Mus musculus Non-SMC condensin I complex, subunit G (Ncapg) [E9PWG6]

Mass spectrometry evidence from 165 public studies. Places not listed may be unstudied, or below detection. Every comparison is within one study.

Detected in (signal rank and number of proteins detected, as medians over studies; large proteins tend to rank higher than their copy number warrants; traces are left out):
- Th17 cells	rank 420 of 6000 (1 study)
- B cells	rank 560 of 7500 (1 study)
- ML-1 cells	rank 560 of 7000 (1 study)
- MH22a cells	rank 610 of 6300 (1 study)
- B16 cells	rank 580 of 5600 (1 study)
- Th2 cells	rank 660 of 7200 (2 studies, 390 to 940)
- KPK cells	rank 570 of 3700 (1 study)
- cytotoxic T cells	rank 840 of 6600 (5 studies, 770 to 980)
- blood progenitor cells	rank 950 of 8300 (1 study)
- somites	rank 920 of 7500 (1 study)
- anterior presomitic mesoderm	rank 930 of 7500 (1 study)
- neocortex	rank 810 of 5100 (1 study)
- lymph node T cells	rank 990 of 7000 (1 study)
- posterior presomitic mesoderm	rank 1000 of 7400 (1 study)
- spinal cord neural stem cells	rank 900 of 5400 (1 study)
- NSC-34 cells	rank 980 of 6300 (1 study)
- reticulocytes	rank 560 of 2000 (1 study)
- head	rank 980 of 5800 (1 study)
- N9 microglia	rank 1000 of 6300 (1 study)
- gastruloids	rank 930 of 5000 (1 study)
- Ba/F3 cells	rank 930 of 4900 (3 studies, 810 to 1300)
- Hoxb8 progenitor cells	rank 930 of 4800 (1 study)
- KP-1 cells	rank 820 of 3600 (1 study)
- AML cells	rank 1000 of 5600 (1 study)
- embryo	rank 1000 of 5700 (1 study)
- CD4+ T cells	rank 1200 of 7100 (4 studies, 900 to 2900)
- retinal progenitor cells	rank 970 of 4700 (1 study)
- embryonic stem cells	rank 990 of 4900 (15 studies, middle half 880 to 1500)
- pre-B cells	rank 790 of 3100 (1 study)
- LLC cells	rank 1100 of 5500 (1 study)
- Pfa1 cells	rank 930 of 4100 (1 study)
- embryonic fibroblasts	rank 1200 of 6500 (10 studies, middle half 670 to 2400)
- CD8+ T cells	rank 1300 of 6800 (7 studies, 720 to 1700)
- mIMCD-3 cells	rank 1100 of 4700 (1 study)
- CT26 cells	rank 780 of 2100 (1 study)
- pluripotent stem cells	rank 1400 of 7000 (1 study)
- bone marrow monocytes	rank 1100 of 4100 (1 study)
- fibroblasts	rank 1400 of 6400 (2 studies, 940 to 1900)
- Hoxb8-derived neutrophils	rank 1100 of 3900 (1 study)
- pancreatic epithelial cells	rank 1400 of 5400 (1 study)
- spermatogonia	rank 1400 of 4600 (1 study)
- neural progenitor cells	rank 1600 of 6300 (1 study)
- C2C12 cells	rank 1600 of 6100 (2 studies, 1300 to 1900)
- LM3 cells	rank 1600 of 5800 (1 study)
- bone marrow neutrophils	rank 1300 of 3800 (2 studies, 1100 to 1500)
- neural stem cells	rank 1300 of 3400 (1 study)
- thymus	rank 2000 of 8000 (1 study)
- iKras PDAC cells	rank 1600 of 5100 (1 study)
- bone marrow	rank 1500 of 4400 (4 studies, 1200 to 2000)
- hematopoietic progenitor cells	rank 1800 of 6600 (1 study)
- tail tendon	rank 1100 of 2300 (1 study)
- embryonic cerebral cortex	rank 1800 of 6200 (2 studies, 1000 to 2600)
- forearm bone	rank 1800 of 6400 (1 study)
- CGR8 cells	rank 1800 of 6000 (1 study)
- preCFU-E bone marrow progenitors	rank 1500 of 4400 (1 study)
- full-grown oocytes	rank 1500 of 4200 (1 study)
- synovial fluid cells	rank 1300 of 3100 (1 study)
- bone marrow inflammatory monocytes	rank 2000 of 6700 (1 study)
- pelvis	rank 1900 of 6100 (1 study)
- femur	rank 1900 of 6200 (1 study)
- T cells	rank 1800 of 5100 (2 studies, 1400 to 2100)
- bEnd.3 cells	rank 1900 of 5600 (1 study)
- preMegE bone marrow progenitors	rank 1700 of 4200 (1 study)
- spleen	rank 2300 of 7500 (5 studies, 380 to 3800)
- mast cells	rank 2300 of 6600 (1 study)
- cortical cultures (Mus musculus with Human alphaherpesvirus 1)	rank 1800 of 4100 (1 study)
- calvaria	rank 1900 of 4600 (1 study)
- lineage-negative bone marrow cells	rank 1800 of 4000 (1 study)
- skin fibroblasts	rank 2100 of 5400 (1 study)
- cortical astrocytes	rank 2400 of 6500 (1 study)
- kidney medullary cells	rank 1900 of 4200 (1 study)
- primary myoblasts	rank 2300 of 6000 (1 study)
- IMG microglial cells	rank 2700 of 7700 (2 studies, 2600 to 2700)
- lung tumor-derived cells	rank 1400 of 2000 (1 study)
- AML12 cells	rank 1900 of 3900 (2 studies, 1800 to 2100)
- BV-2 cells	rank 2600 of 7100 (2 studies, 2500 to 2800)
- MIN6 cells	rank 2400 of 5600 (2 studies, 1000 to 3800)
- pancreatic cancer cells	rank 2700 of 7100 (1 study)
- lung neutrophils	rank 2000 of 4000 (2 studies, 1500 to 2600)
- cancer-associated fibroblasts	rank 2500 of 5500 (1 study)
- cortical cultures	rank 2200 of 4200 (1 study)
- hepatoma cells	rank 3200 of 8600 (1 study)
- RAW264.7 cells (Mus musculus with Streptococcus suis)	rank 1900 of 2800 (1 study)
- back skin	rank 2100 of 3600 (1 study)
- induced regulatory T cells	rank 2300 of 3800 (1 study)
- spinal cord stem cell cultures	rank 2700 of 4900 (1 study)
- immortalized bone marrow-derived macrophages	rank 2100 of 3000 (1 study)
- mini-oocytes	rank 3000 of 6000 (1 study)
- ileum	rank 3000 of 6100 (1 study)
- preosteoclasts	rank 2900 of 5600 (1 study)
- osteoclasts	rank 2300 of 3400 (1 study)
- blood basophils	rank 2400 of 3700 (1 study)
- spleen B cells	rank 3100 of 5900 (2 studies, 2700 to 3500)
- small intestine epithelium	rank 2800 of 4900 (1 study)
- blood myeloid cells	rank 3300 of 6000 (1 study)
- activated B cells	rank 4000 of 7800 (2 studies, 2900 to 5000)
- testis	rank 3600 of 6600 (4 studies, 1300 to 4300)
- Hepa 1-6 cells	rank 3100 of 4500 (1 study)
- proximal colon	rank 3700 of 5900 (1 study)
- cortical neurons	rank 3300 of 4700 (1 study)
- distal colon	rank 3700 of 6000 (1 study)
- kidney	rank 4200 of 7500 (2 studies, 3300 to 5100)
- colon	rank 4400 of 7500 (1 study)
- primary neurons	rank 5100 of 9200 (1 study)
- intestinal epithelial cells	rank 4600 of 7300 (1 study)
- intestine	rank 5000 of 7800 (2 studies, 4900 to 5100)
- lung fibroblasts	rank 4700 of 7100 (1 study)

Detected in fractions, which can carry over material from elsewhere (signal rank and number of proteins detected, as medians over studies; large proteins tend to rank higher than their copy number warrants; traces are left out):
- embryonic fibroblasts, chromatin gradient fraction 3	rank 110 of 990 (1 study)
- embryonic fibroblasts, chromatin gradient fraction 4	rank 150 of 1900 (1 study)
- embryonic fibroblasts, chromatin gradient fraction 2	rank 240 of 1900 (1 study)
- embryonic stem cells, nuclear extract	rank 550 of 3800 (1 study)
- neocortex, 80S ribosomes	rank 460 of 2200 (1 study)
- early differentiated embryonic stem cells, chromatin	rank 630 of 4200 (1 study)
- pancreas, soluble fraction	rank 680 of 4000 (1 study)
- brain endothelial cells, extracellular vesicles	rank 800 of 4900 (1 study)
- epiblast stem cells, chromatin	rank 770 of 4000 (1 study)
- embryonic stem cells, nucleus	rank 1000 of 5400 (2 studies, 540 to 1500)
- embryonic stem cells, chromatin	rank 830 of 3500 (3 studies, 780 to 940)
- pluripotent stem cells, chromatin	rank 1000 of 5600 (1 study)
- C2C12 cells, cytoplasm	rank 1500 of 6900 (1 study)
- MH-S cells, extracellular vesicles	rank 1300 of 4300 (1 study)
- C2C12 cells, nucleus	rank 1600 of 5800 (1 study)

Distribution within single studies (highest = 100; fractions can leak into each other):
- BV-2 cells 100, cultured microglia 1
- bone marrow 100, spleen 91, small intestine 27, large intestine 15, down to stomach 11

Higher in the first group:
- primary B cells from mouse lymph nodes, activated in culture | LPS + IL-4 stimulation vs naive | quantified only in LPS + IL-4 (n=3)
- primary B cells from mouse lymph nodes | activated vs naive | 10-fold (n=3)
- CD19+ B cells sorted from lymph nodes of adult C57BL/6 mice | LPS and IL-4 (24 h) vs naive | 6.7-fold (n=3)
- B cells purified from lymph nodes of adult C57BL/6 mice | anti-CD40 (40 h) vs naive | 8.2-fold (n=3)
- B cells purified from lymph nodes of adult C57BL/6 mice | anti-CD40 + IL-4 (40 h) vs naive | 28-fold (n=3)
- B cells purified from lymph nodes of adult C57BL/6 mice | anti-IgM (40 h) vs naive | 43-fold (n=3)
- B cells purified from lymph nodes of adult C57BL/6 mice | anti-IgM + anti-CD40 (40 h) vs naive | 43-fold (n=3); this study has 2 more such comparisons
- CD8+ T cells from wild-type mice | CD3/CD28 stimulation for 48 h vs not stimulated, Foxk1 knockout | 11-fold (n=4)
- intestinal epithelial cells isolated from the colon of mice | wild-type Citrobacter rodentium infection vs uninfected | 2.1-fold (n=2)
- liver of mice | 2% cholesterol vs none, both Coasy ASO on CDAHFD | 2-fold (n=6)
- distant normal liver tissue of mice with hepatocellular carcinoma | HCC recurrence vs no recurrence | 1.7-fold (n=7)
- oocytes isolated from mouse ovaries | postnatal day 5 vs day 2 | 1.9-fold (n=6)
- oocytes isolated from mouse ovaries | postnatal day 15 vs day 10 | 3.3-fold (n=6)
- sorted blood reticulocytes of mice | Ube2h conditional knockout vs wild type | 1.3-fold (n=3)
- sorted blood reticulocytes of mice | Ube2h conditional knockout (Vav1-Cre) vs wild type | 1.5-fold (n=3)
- sorted blood reticulocytes of mice | Maea conditional knockout (Vav1-Cre) vs wild type | 1.7-fold (n=2)

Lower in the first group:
- splenic B cells from Cd23-cre mice activated for 24 h on CD40L-expressing feeder cells with IL-4 | Eif4a1 knockout vs wild type | 3-fold (n=3)
- splenic follicular B cells from mice, sorted and activated in culture with anti-IgM and IL-4 for 24 h | Myc knockout vs control | 1.9-fold (n=3)
- primary B cells from mouse lymph nodes, activated in culture | rapamycin vs no rapamycin, both with anti-IgM + anti-CD40 + IL-4 | 15-fold (n=3)
- primary B cells from mouse lymph nodes | MYCi361 vs untreated, both activated | 19-fold (n=3)
- primary CD4+ T cells from mice transduced with an empty vector | CD3/CD28 activation for 24 h vs non-stimulated, empty vector | 1.6-fold (n=4)
- primary CD4+ T cells from mice transduced with an empty vector | CD3/CD28 activation for 48 h vs non-stimulated, empty vector | 1.8-fold (n=4)
- mouse embryonic fibroblasts and early iPSC colonies during reprogramming with Yamanaka factors | CYLD-deficient vs wild-type, day 3 of reprogramming | 1.6-fold (n=3)
- mouse EPP2 pancreatic cancer cells with doxycycline-induced Cas9 | Ctu1 knockout vs control, both with 50 nM rapamycin | 1.5-fold (n=5)
- mouse EPP2 pancreatic cancer cells with doxycycline-induced Cas9 | Elp3 knockout vs control, both with 50 nM rapamycin | 1.6-fold (n=5)
- kidney of C57BL/6J mice | 4 weeks vs 1 week of age | 1.6-fold (n=10)
- quiescent primary lung fibroblasts from mice, grown to confluence in culture | 32 °C vs 37 °C, both in 350 mOsm/l medium | 1.3-fold (n=2)
- cultured primary mouse mast cells | IgE and IL-4 vs untreated | 1.6-fold (n=4)
- allograft tumors of mouse melanoma cells grown in C57BL/6 mice | Ndufs4 knockout vs non-targeting control | 2.5-fold (n=4)
- oocyte-like cells (mini-oocytes) induced in culture from mouse embryonic stem cells vs fully grown oocytes collected from ovaries of mice | 4F mini-oocytes (day 21) vs in vivo fully grown oocytes | 3.3-fold (n=3)
- oocyte-like cells (mini-oocytes) induced in culture from mouse embryonic stem cells vs fully grown oocytes collected from ovaries of mice | 8F mini-oocytes (day 21) vs in vivo fully grown oocytes | 4-fold (n=3)
- neocortex lysate of CD-1 mice | E15.5 vs E14 | 3.2-fold (n=3)
- neocortex lysate of CD-1 mice | P0 vs E17 | 4.5-fold (n=3)
- primary myoblasts isolated from mouse gastrocnemius muscle and expanded in culture | ERK inhibitor (24 h) vs DMSO | 4-fold (n=3)
- RAW264.7-Dox-Cas9 mouse macrophage cells with Cas9 induced by doxycycline | LPS vs untreated, in ROSA control knockout cells | 1.5-fold (n=3)
- spleen of C57BL/6J mice | 4 weeks vs 1 week of age | 2.2-fold (n=10)
- spleen of C57BL/6J mice | 8 weeks vs 4 weeks of age | 2-fold (n=10)
- splenic B cells from adult C57BL/6J mice | fluvastatin pre-treatment vs none, both LPS + IL-4 in cholesterol-free medium | 2-fold (n=4)

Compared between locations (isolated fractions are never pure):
- Mus musculus | pDC vs cDC1 | 3.4-fold lower (n=4)
- Mus musculus | pDC vs cDC2 | 3-fold lower (n=4)

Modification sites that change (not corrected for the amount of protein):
- S1004 phosphorylation (E9PWG6): mouse 3T3-L1 adipocytes differentiated in culture | TNF vs untreated, both insulin-stimulated | 5.8-fold higher (n=4)
- S899 phosphorylation (E9PWG6): ULK1/ULK2 double knockout mouse embryonic fibroblasts | HBSS starvation (1 h) vs fed DMEM, in ULK1-re-expressing cells | 1.7-fold higher (n=5)
- S965 phosphorylation (E9PWG6): mouse Ba/F3 pro-B cells expressing JAK2 | JAK2 V617F vs wild-type JAK2, both untreated | 4.4-fold lower (n=4)
- S965 phosphorylation (E9PWG6): mouse Ba/F3 pro-B cells expressing JAK2 V617F | Ybx1 shRNA knockdown vs non-targeting shRNA | 1.5-fold lower (n=4)
- S965 phosphorylation (E9PWG6): Erk1-knockout, Erk2-null mouse embryonic stem cells expressing analogue-sensitive Erk2 Q103A and inducible cRAF-ErT2 | 4OHT induction of cRAF-ErT2 (2 h) vs non-induced, both with DMSO | 1.3-fold lower (n=3)
- S965 phosphorylation (UID94339): mouse IB10 embryonic stem cells | 1 Gy X-rays vs unirradiated, 5 min after irradiation | 1.6-fold higher (n=6)
- S973 phosphorylation (E9PWG6): Erk1-knockout, Erk2-null mouse embryonic stem cells expressing analogue-sensitive Erk2 Q103A and inducible cRAF-ErT2 | 4OHT induction of cRAF-ErT2 (2 h) vs non-induced, both with DMSO | 1.4-fold lower (n=3)
- S991 phosphorylation (E9PWG6): mouse embryonic stem cells grown in SILAC medium | etoposide (0.5 µM, 4 h) vs untreated | 1.7-fold higher (n=2)
- T1003 phosphorylation (E9PWG6): mouse Ba/F3 pro-B cells expressing JAK2 | EPO vs untreated, wild-type JAK2 | 3.5-fold lower (n=4)
- T1003 phosphorylation (E9PWG6): mouse Ba/F3 pro-B cells expressing JAK2 | ruxolitinib and EPO vs EPO alone, wild-type JAK2 | 4.1-fold higher (n=4)